== Oryza sativa Os06g0564500 – Cysteine synthase ==

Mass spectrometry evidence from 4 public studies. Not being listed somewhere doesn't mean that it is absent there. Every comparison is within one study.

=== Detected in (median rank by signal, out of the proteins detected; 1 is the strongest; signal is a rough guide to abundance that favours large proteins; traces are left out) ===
shoot (Oryza sativa with Rhizoctonia solani) | #1800 of 4300 (1 study)
leaf | #2600 of 7500 (3 studies, 1800 to 4700)
shoot | #2600 of 4300 (1 study)